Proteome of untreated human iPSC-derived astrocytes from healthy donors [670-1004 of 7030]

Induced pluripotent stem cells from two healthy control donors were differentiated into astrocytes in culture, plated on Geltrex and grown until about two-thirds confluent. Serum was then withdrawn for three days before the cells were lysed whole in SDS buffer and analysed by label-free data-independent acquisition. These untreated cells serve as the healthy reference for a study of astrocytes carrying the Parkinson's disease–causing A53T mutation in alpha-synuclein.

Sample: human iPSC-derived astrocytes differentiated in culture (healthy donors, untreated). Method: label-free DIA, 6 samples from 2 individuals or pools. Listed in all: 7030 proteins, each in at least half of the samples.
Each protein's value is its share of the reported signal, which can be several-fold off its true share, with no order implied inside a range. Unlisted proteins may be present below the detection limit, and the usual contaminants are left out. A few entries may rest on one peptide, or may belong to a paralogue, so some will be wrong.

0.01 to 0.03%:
gene name,protein name
ABCE1,ATP-binding cassette sub-family E member 1
ABHD14B,Putative protein-lysine deacylase ABHD14B
ACAA2,"3-ketoacyl-CoA thiolase, mitochondrial"
ACADVL,"Very long-chain specific acyl-CoA dehydrogenase, mitochondrial"
ACAT1,"Acetyl-CoA acetyltransferase, mitochondrial"
ACOT9,"Acyl-coenzyme A thioesterase 9, mitochondrial"
ACSL3,Fatty acid CoA ligase Acsl3
ACTR1A,Alpha-centractin
ADA,Adenosine deaminase
ADD1,Alpha-adducin
ADD3,Gamma-adducin
ADRM1,Proteasomal ubiquitin receptor ADRM1
ADSS2,Adenylosuccinate synthetase isozyme 2
AFG2B,ATPase family gene 2 protein homolog B
AIFM1,"Apoptosis-inducing factor 1, mitochondrial"
AIMP1,Aminoacyl tRNA synthase complex-interacting multifunctional protein 1
AK1,Adenylate kinase isoenzyme 1
AK3,"GTP:AMP phosphotransferase AK3, mitochondrial"
AKR1A1,Aldo-keto reductase family 1 member A1
ALCAM,CD166 antigen
ALDH18A1,Delta-1-pyrroline-5-carboxylate synthase
ALDH2,"Aldehyde dehydrogenase, mitochondrial"
ANP32B,Acidic leucine-rich nuclear phosphoprotein 32 family member B
ANXA11,Annexin A11
ANXA4,Annexin A4
AP2A2/AP2A1,AP-2 complex subunit alpha-2
APEH,Acylamino-acid-releasing enzyme
ARHGAP31,Rho GTPase-activating protein 31
ATG9A,Autophagy-related protein 9A
ATP5PB,"ATP synthase peripheral stalk subunit b, mitochondrial"
ATP5PO,"ATP synthase peripheral stalk subunit OSCP, mitochondrial"
BASP1,Brain acid soluble protein 1
BCAT1,"Branched-chain-amino-acid aminotransferase, cytosolic"
BCLAF1,Bcl-2-associated transcription factor 1
BLVRB,Flavin reductase (NADPH)
BZW1,eIF5-mimic protein 2
C1QBP,"Complement component 1 Q subcomponent-binding protein, mitochondrial"
CAMK2B/CAMK2G/CAMK2D/…,Calcium/calmodulin-dependent protein kinase type II subunit beta
CARS1,"Cysteine--tRNA ligase, cytoplasmic"
CAVIN2,Caveolae-associated protein 2
CDC42BPA,Serine/threonine-protein kinase MRCK alpha
CDC5L,Cell division cycle 5-like protein
CIRBP,Cold-inducible RNA-binding protein
CLPTM1,Putative lipid scramblase CLPTM1
CLUH,Clustered mitochondria protein homolog
CMBL,Carboxymethylenebutenolidase homolog
CNDP2,Cytosolic non-specific dipeptidase
COL4A2,Collagen alpha-2(IV) chain
COLGALT1,Procollagen galactosyltransferase 1
COPG1,Coatomer subunit gamma-1
COPG2/COPG1,Coatomer subunit gamma-2
COX4I1,"Cytochrome c oxidase subunit 4 isoform 1, mitochondrial"
CPNE3,Copine-3
CRABP2,Cellular retinoic acid-binding protein 2
CRYZ,Quinone oxidoreductase
CSDE1,Cold shock domain-containing protein E1
CSTF1,Cleavage stimulation factor subunit 1
CTNNA1,Catenin alpha-1
CTNND1,Catenin delta-1
CTPS1,CTP synthase 1
DARS1,"Aspartate--tRNA ligase, cytoplasmic"
DBNL,Drebrin-like protein
DCTN1,Dynactin subunit 1
DDB1,DNA damage-binding protein 1
DDX1,ATP-dependent RNA helicase DDX1
DDX17,Probable ATP-dependent RNA helicase DDX17
DDX3X/DDX3Y,ATP-dependent RNA helicase DDX3X
DDX42,ATP-dependent RNA helicase DDX42
DEK,Protein DEK
DHCR24,Delta(24)-sterol reductase
DHCR7,7-dehydrocholesterol reductase
DHX38,Pre-mRNA-splicing factor ATP-dependent RNA helicase PRP16
DLST,"Dihydrolipoyllysine-residue succinyltransferase component of 2-oxoglutarate dehydrogenase complex, mitochondrial"
DNAJA2,DnaJ homolog subfamily A member 2
DNM2,Dynamin-2
DPP3,Dipeptidyl peptidase 3
DPYS/CRMP1/DPYSL3,Dihydropyrimidinase
DYNC1LI2,Cytoplasmic dynein 1 light intermediate chain 2
DYNLL1,"Dynein light chain 1, cytoplasmic"
ECHS1,"Enoyl-CoA hydratase, mitochondrial"
ECPAS,Proteasome adapter and scaffold protein ECM29
EFTUD2,116 kDa U5 small nuclear ribonucleoprotein component
EIF1AY/EIF1AX,"Eukaryotic translation initiation factor 1A, Y-chromosomal"
EIF2A,Eukaryotic translation initiation factor 2A
EIF2S1,Eukaryotic translation initiation factor 2 subunit 1
EIF2S3/EIF2S3B,Eukaryotic translation initiation factor 2 subunit 3
EIF3D,Eukaryotic translation initiation factor 3 subunit D
EIF3E,Eukaryotic translation initiation factor 3 subunit E
EIF3I,Eukaryotic translation initiation factor 3 subunit I
EIF4G2,Eukaryotic translation initiation factor 4 gamma 2
EIF4G3/EIF4G1,Eukaryotic translation initiation factor 4 gamma 3
EIF5B,Eukaryotic translation initiation factor 5B
ENDOD1,Endonuclease domain-containing 1 protein
ERGIC1,Endoplasmic reticulum-Golgi intermediate compartment protein 1
ERGIC3,Endoplasmic reticulum-Golgi intermediate compartment protein 3
ERLIN2,Erlin-2
ERP29,Endoplasmic reticulum resident protein 29
ERP44,Endoplasmic reticulum resident protein 44
ESYT1,Extended synaptotagmin-1
ETF1,Eukaryotic peptide chain release factor subunit 1
ETFB,Electron transfer flavoprotein subunit beta
ETHE1,"Persulfide dioxygenase ETHE1, mitochondrial"
FABP3,"Fatty acid-binding protein, heart"
FABP5,Fatty acid-binding protein 5
FARSB,Phenylalanine--tRNA ligase beta subunit
FAU,Ubiquitin-like FUBI-ribosomal protein eS30 fusion protein
FDFT1,Squalene synthase
FDXR,"NADPH:adrenodoxin oxidoreductase, mitochondrial"
FH,"Fumarate hydratase, mitochondrial"
FHL1,Four and a half LIM domains protein 1
FHL2,Four and a half LIM domains protein 2
FIS1,Mitochondrial fission 1 protein
FKBP5,Peptidyl-prolyl cis-trans isomerase FKBP5
FTSJ3,pre-rRNA 2'-O-ribose RNA methyltransferase FTSJ3
FUCA1,Tissue alpha-L-fucosidase
FYCO1,FYVE and coiled-coil domain-containing protein 1
G3BP1,Ras GTPase-activating protein-binding protein 1
GALNT7,N-acetylgalactosaminyltransferase 7
GBA1,Lysosomal acid glucosylceramidase
GBE1,"1,4-alpha-glucan-branching enzyme"
GBP1,Guanylate-binding protein 1
GFPT1,Glutamine--fructose-6-phosphate aminotransferase [isomerizing] 1
GLG1,Golgi apparatus protein 1
GLO1,Lactoylglutathione lyase
GNAI3,Guanine nucleotide-binding protein G(i) subunit alpha-3
GNAS,Guanine nucleotide-binding protein G(s) subunit alpha isoforms XLas
GOLGB1,Golgin subfamily B member 1
GPNMB,Transmembrane glycoprotein NMB
GPX8,Probable glutathione peroxidase 8
H2AC7/H2AC6,Histone H2A type 1-D
HADH,"Hydroxyacyl-coenzyme A dehydrogenase, mitochondrial"
HDAC1/HDAC2,Histone deacetylase 1
HDGFL2,Hepatoma-derived growth factor-related protein 2
HERC5,E3 ISG15--protein ligase HERC5
HEXA,Beta-hexosaminidase subunit alpha
HLA-G,"HLA class I histocompatibility antigen, alpha chain G"
HMGB3,High mobility group protein B3
HMGCS1,"Hydroxymethylglutaryl-CoA synthase, cytoplasmic"
HMGN1,Non-histone chromosomal protein HMG-14
HMGN2/HMGN3,Non-histone chromosomal protein HMG-17
HNRNPAB,Heterogeneous nuclear ribonucleoprotein A/B
HNRNPF,Heterogeneous nuclear ribonucleoprotein F
HNRNPH2,Heterogeneous nuclear ribonucleoprotein H2
HNRNPH3/HNRNPH1/HNRNPH2,Heterogeneous nuclear ribonucleoprotein H3
HNRNPUL2,Heterogeneous nuclear ribonucleoprotein U-like protein 2
HSD17B10,3-hydroxyacyl-CoA dehydrogenase type-2
HSD17B4,Peroxisomal multifunctional enzyme type 2
HSPH1,Heat shock protein 105 kDa
IARS1,"Isoleucine--tRNA ligase, cytoplasmic"
IDH2,"Isocitrate dehydrogenase [NADP], mitochondrial"
IFI16,Gamma-interferon-inducible protein 16
IFITM3/IFITM2,Interferon-induced transmembrane protein 3
IGF2BP1,Insulin-like growth factor 2 mRNA-binding protein 1
IGF2BP2,Insulin-like growth factor 2 mRNA-binding protein 2
IKBIP,Inhibitor of nuclear factor kappa-B kinase-interacting protein
IPO5,Importin-5
ISYNA1,Inositol-3-phosphate synthase 1
ITGA5,Integrin alpha-5
ITGAV,Integrin alpha-V
KARS1,Lysine--tRNA ligase
KHDRBS3/KHDRBS1,"KH domain-containing, RNA-binding, signal transduction-associated protein 3"
KLC1,Kinesin light chain 1
LCP1/PLS3,Plastin-2
LETM1,Mitochondrial proton/calcium exchanger protein
LGALS3BP,Galectin-3-binding protein
LRP1,Prolow-density lipoprotein receptor-related protein 1
LRRC17,Leucine-rich repeat-containing protein 17
LSS,Lanosterol synthase
MACF1,"Microtubule-actin cross-linking factor 1, isoforms 1/2/3/4/5"
MAP1A,Microtubule-associated protein 1A
MAP7D1,MAP7 domain-containing protein 1
MAPK1,Mitogen-activated protein kinase 1
MAPRE2,Microtubule-associated protein RP/EB family member 2
MARCKSL1,MARCKS-related protein
MARS1,"Methionine--tRNA ligase, cytoplasmic"
MAT2A,S-adenosylmethionine synthase isoform type-2
MLEC,Malectin
MPST,3-mercaptopyruvate sulfurtransferase
MT-CO2,Cytochrome c oxidase subunit 2
MTCH2,Mitochondrial carrier homolog 2
MVD,Diphosphomevalonate decarboxylase
NAGK,N-acetyl-D-glucosamine kinase
NDUFA10,"NADH dehydrogenase [ubiquinone] 1 alpha subcomplex subunit 10, mitochondrial"
NDUFS1,"NADH-ubiquinone oxidoreductase 75 kDa subunit, mitochondrial"
NEFM/VIM/DES/…,Neurofilament medium polypeptide
NIN/RRBP1,Ninein
NIPSNAP1,Protein NipSnap homolog 1
NOC2L,Nucleolar complex protein 2 homolog
NOP56,Nucleolar protein 56
NOP58,Nucleolar protein 58
NQO1,NAD(P)H dehydrogenase [quinone] 1
NRAS/KRAS,GTPase NRas
OCIAD2,OCIA domain-containing protein 2
OGDH/OGDHL,2-oxoglutarate dehydrogenase complex component E1
OLA1,Obg-like ATPase 1
OXCT1,"Succinyl-CoA:3-ketoacid coenzyme A transferase 1, mitochondrial"
OXSR1,Serine/threonine-protein kinase OSR1
P3H1,Prolyl 3-hydroxylase 1
P4HA1,Prolyl 4-hydroxylase subunit alpha-1
PAFAH1B1,Platelet-activating factor acetylhydrolase IB subunit beta
PAK2,Serine/threonine-protein kinase PAK 2
PALM2AKAP2,PALM2-AKAP2 fusion protein
PARD3,Partitioning defective 3 homolog
PARP1,Poly [ADP-ribose] polymerase 1
PCNA,Proliferating cell nuclear antigen
PDAP1,28 kDa heat- and acid-stable phosphoprotein
PDCD6IP,Programmed cell death 6-interacting protein
PDLIM1,PDZ and LIM domain protein 1
PDLIM7,PDZ and LIM domain protein 7
PDXK,Pyridoxal kinase
PFKL/PFKP,"ATP-dependent 6-phosphofructokinase, liver type"
PGM2L1,"Glucose 1,6-bisphosphate synthase"
PGM3,Phosphoacetylglucosamine mutase
PHYKPL,5-phosphohydroxy-L-lysine phospho-lyase
PIK3C3,Phosphatidylinositol 3-kinase catalytic subunit type 3
PLAT,Tissue-type plasminogen activator
PLOD3,Multifunctional procollagen lysine hydroxylase and glycosyltransferase LH3
PML,Protein PML
POLD1,DNA polymerase delta catalytic subunit
PPP2R1A,Serine/threonine-protein phosphatase 2A 65 kDa regulatory subunit A alpha isoform
PPP2R2A,Serine/threonine-protein phosphatase 2A 55 kDa regulatory subunit B alpha isoform
PPP6R2,Serine/threonine-protein phosphatase 6 regulatory subunit 2
PRAF2,PRA1 family protein 2
PRKAR1A,cAMP-dependent protein kinase type I-alpha regulatory subunit
PRMT1,Protein arginine N-methyltransferase 1
PRPF19,Pre-mRNA-processing factor 19
PRSS23,Serine protease 23
PSAP,Prosaposin
PSMB3,Proteasome subunit beta type-3
PSMB4,Proteasome subunit beta type-4
PSMB5,Proteasome subunit beta type-5
PSMB7,Proteasome subunit beta type-7
PSMC2,26S proteasome regulatory subunit 7
PSMC3,26S proteasome regulatory subunit 6A
PSMC6,26S proteasome regulatory subunit 10B
PSMD1,26S proteasome non-ATPase regulatory subunit 1
PSMD11,26S proteasome non-ATPase regulatory subunit 11
PSMD13,26S proteasome non-ATPase regulatory subunit 13
PSMD4,26S proteasome non-ATPase regulatory subunit 4
PSMD6,26S proteasome non-ATPase regulatory subunit 6
PSMD7,26S proteasome non-ATPase regulatory subunit 7
PTK7,Inactive tyrosine-protein kinase 7
PTMS,Parathymosin
PTPN12,Tyrosine-protein phosphatase non-receptor type 12
QARS1,Glutamine--tRNA ligase
RAB10,Ras-related protein Rab-10
RAB14,Ras-related protein Rab-14
RAB1B,Ras-related protein Rab-1B
RAB3D/RAB3A/RAB3B/…,Ras-related protein Rab-3D
RAD23A/RAD23B,UV excision repair protein RAD23 homolog A
RAD23B,UV excision repair protein RAD23 homolog B
RALY,RNA-binding protein Raly
RBM39,RNA-binding protein 39
RBP1,Retinol-binding protein 1
RDX,Radixin
RER1,Protein RER1
RNPEP,Aminopeptidase B
RNPS1,RNA-binding protein with serine-rich domain 1
RPL38,Large ribosomal subunit protein eL38
RPS12,Small ribosomal subunit protein eS12
RPS17,Small ribosomal subunit protein eS17
RPS29,Small ribosomal subunit protein uS14
RRAS/RRAS2,Ras-related protein R-Ras
S100A6,Protein S100-A6
SAR1A,Small COPII coat GTPase SAR1A
SARNP,SAP domain-containing ribonucleoprotein
SCAMP3,Secretory carrier-associated membrane protein 3
SCP2,Sterol carrier protein 2
SCRN1,Secernin-1
SDHA,"Succinate dehydrogenase [ubiquinone] flavoprotein subunit, mitochondrial"
SEC13,Protein SEC13 homolog
SEC23IP,SEC23-interacting protein
SEC24C,Protein transport protein Sec24C
SEC24D,Protein transport protein Sec24D
SEC61A1,Protein transport protein Sec61 subunit alpha isoform 1
SF3B2,Splicing factor 3B subunit 2
SF3B3,Splicing factor 3B subunit 3
SFXN1,Sideroflexin-1
SH3PXD2A,SH3 and PX domain-containing protein 2A
SHMT2,"Serine hydroxymethyltransferase, mitochondrial"
SIPA1,Signal-induced proliferation-associated protein 1
SKIC2,Superkiller complex protein 2
SLC27A4,Long-chain fatty acid transport protein 4
SNRPA,U1 small nuclear ribonucleoprotein A
SPAG9,C-Jun-amino-terminal kinase-interacting protein 4
SPTBN2/SPTB/SPTBN1,"Spectrin beta chain, non-erythrocytic 2"
SQSTM1,Sequestosome-1
SRM,Spermidine synthase
SRP72,Signal recognition particle subunit SRP72
SRSF6,Serine/arginine-rich splicing factor 6
STAT1,Signal transducer and activator of transcription 1-alpha/beta
STAT3,Signal transducer and activator of transcription 3
STRAP,Serine-threonine kinase receptor-associated protein
STT3B,Dolichyl-diphosphooligosaccharide--protein glycosyltransferase subunit STT3B
SUGT1,Protein SGT1 homolog
SUPT16H,FACT complex subunit SPT16
SUPT6H,Transcription elongation factor SPT6
TAF15,TATA-binding protein-associated factor 2N
TARDBP,TAR DNA-binding protein 43
TARS3/TARS1,"Threonine--tRNA ligase 2, cytoplasmic"
THBS1,Thrombospondin-1
THRAP3,Thyroid hormone receptor-associated protein 3
TJP2,Tight junction protein 2
TMOD3,Tropomodulin-3
TMPO,"Lamina-associated polypeptide 2, isoform alpha"
TMX1,Thioredoxin-related transmembrane protein 1
TOMM40,Mitochondrial import receptor subunit TOM40 homolog
TOR1AIP1,Torsin-1A-interacting protein 1
TP53I3,Quinone oxidoreductase PIG3
TPM1,Tropomyosin alpha-1 chain
TPT1,Translationally-controlled tumor protein
TRA2B,Transformer-2 protein homolog beta
TSPO,Translocator protein
TTYH3,Protein tweety homolog 3
TWF2,Twinfilin-2
TXNDC17,Thioredoxin domain-containing protein 17
TXNRD1,"Thioredoxin reductase 1, cytoplasmic"
U2AF1,Splicing factor U2AF 35 kDa subunit
UBAP2L,Ubiquitin-associated protein 2-like
UBE2D3/UBE2D2,Ubiquitin-conjugating enzyme E2 D3
UBE2L3,Ubiquitin-conjugating enzyme E2 L3
UBE2V1,Ubiquitin-conjugating enzyme E2 variant 1
UFD1,Ubiquitin recognition factor in ER-associated degradation protein 1
UGGT1,UDP-glucose:glycoprotein glucosyltransferase 1
USO1,General vesicular transport factor p115
USP5,Ubiquitin carboxyl-terminal hydrolase 5
VAPA,Vesicle-associated membrane protein-associated protein A
VARS1,Valine--tRNA ligase
VASP,Vasodilator-stimulated phosphoprotein
VAT1L,Synaptic vesicle membrane protein VAT-1 homolog-like
VPS29,Vacuolar protein sorting-associated protein 29
VPS35,Vacuolar protein sorting-associated protein 35
VPS45,Vacuolar protein sorting-associated protein 45
XPNPEP1,Xaa-Pro aminopeptidase 1
ZRANB2,Zinc finger Ran-binding domain-containing protein 2